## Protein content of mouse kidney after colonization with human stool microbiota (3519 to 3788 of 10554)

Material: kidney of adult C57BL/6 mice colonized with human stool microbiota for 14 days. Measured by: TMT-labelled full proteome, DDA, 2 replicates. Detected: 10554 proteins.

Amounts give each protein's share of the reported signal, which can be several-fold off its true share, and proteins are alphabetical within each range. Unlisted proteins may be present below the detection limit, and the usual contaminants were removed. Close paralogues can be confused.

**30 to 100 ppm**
- Aars2
- Actr1b
- Adcy5
- Adprs
- Ahi1
- Aldh1l2
- Arhgef5
- Asap2
- Bltp2
- Brap
- Calcoco1
- Ccdc186
- Ccdc43
- Chl1
- Cnpy3
- Cox19
- Cpeb4
- Ctr9
- Cyp2j11
- Cyp46a1
- Czib
- Dapk1
- Dcakd
- Dctn4
- Dtnb
- Eloc
- Emcn
- F11r
- Fcsk
- Fermt1
- Fetub
- Gale
- Gba1
- Gemin5
- Git2
- Gramd1b
- H2bc3
- Ighv1-62-2
- Ikbkb
- Il1rap
- Inpp4a
- Inpp5a
- Itgb3
- Kalrn
- Lifr
- Lipa
- Lyn
- Maco1
- Mad1l1
- Magi3
- Mcam
- Mdn1
- Mettl7a2
- Mpp7
- Mrpl15
- Mrpl55
- Myo9a
- Ndel1
- Nt5c2
- Numb
- Nxf1
- Paox
- Pctp
- Pdlim1
- Pes1
- Pi4k2a
- Pigt
- Plcl2
- Polrmt
- Pon2
- Prp4k
- Ptges3
- Rab21
- Rab24
- Rab4a
- Rabgef1
- Rabggtb
- Rasal2
- Rbp1
- Rcn1
- Rmdn2
- Rsf1
- Rufy2
- Sdhaf2
- Sec11a
- Sh3gl1
- Slco4c1
- Smtn
- Smu1
- Snx18
- Snx7
- Stk39
- Synj2bp
- Tbl1xr1
- Tgtp2
- Tmem165
- Tmod1
- Top3b
- Tpk1
- Trappc9
- Try10
- Tubb4b
- Tulp3
- Twf2
- Ube2v2
- Wdr20
- Ythdf2
- Zfyve1
- Zmat2

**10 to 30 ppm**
- 2310061I04Rik
- Acsl3
- Ada
- Adgrf5
- Afap1l2
- Agap1
- Aifm2
- Aip
- Alg5
- Amfr
- Anapc5
- Aox1
- Apc
- Aplp2
- Arf5
- Astn2
- Brk1
- Carhsp1
- Cbr2
- Cdc37l1
- Cdk5
- Cdkl5
- Cdkn2aip
- Cdo1
- Celf2
- Cnn2
- Cog7
- Csnk1e
- Cttnbp2nl
- Cygb
- Cyp20a1
- Cyp2s1
- Ddx50
- Derl1
- Dgkz
- Dhx57
- Dlgap4
- Dsg2
- Eif2b1
- Emd
- Fam98c
- Fmnl3
- Fn3krp
- Galnt2
- Gbp9
- Gcc1
- Gga3
- Gkap1
- Gnaz
- Golim4
- Gria1
- Grin2b
- Grm5
- Gstm7
- Gtf3c3
- H2-Q10
- Hsd3b4
- Ift140
- Igtp
- Ikbkg
- Ildr2
- Inppl1
- IntS13
- Isg15
- Itih3
- Itm2b
- Kank4
- Kif1b
- Lancl1
- Lmcd1
- Lnpk
- Lpcat3
- Lpl
- Lrrc1
- Lrrc8d
- Map4k5
- Mrpl57
- Msh2
- Mtfr1
- Mtm1
- Mtmr6
- Mtpap
- Myh4
- Naa16
- Nbeal2
- Ndufb7
- Nek9
- Nelfb
- Neo1
- Nfu1
- Nhsl3
- Nipsnap3b
- Nr3c1
- Numbl
- Nup160
- Nup188
- Ocrl
- Pcmtd1
- Pcna
- Pea15
- Peak1
- Pex26
- Pitpnm1
- Pla2g4a
- Polb
- Ppfibp2
- Ppig
- Ppp3cb
- Prkdc
- Prrc2b
- Rab12
- Rab34
- Ranbp1
- Rapgef4
- Rasgrf2
- Rbbp5
- Rbm4
- Rgl3
- Rnf123
- Rogdi
- Rprd1b
- Sash1
- Scai
- Scamp2
- Sccpdh
- Sdf2
- Sh3tc1
- Sh3yl1
- Sil1
- Sirt3
- Slc25a25
- Slc38a10
- Smg6
- Srpk1
- Srrm1
- St14
- Stk38
- Surf1
- Taok2
- Tasor
- Tatdn1
- Tbc1d4
- Tcn2
- Tgfbrap1
- Timm13
- Tmed5
- Trmt10c
- Tut7
- Tysnd1
- Usp32
- Vrk1
- Vrk3
- Wapl
- Washc1
- Wdr44
- Xpo5
- Ythdc2
- Zbtb20
- Zc2hc1a
- Zc3h4
- Zhx3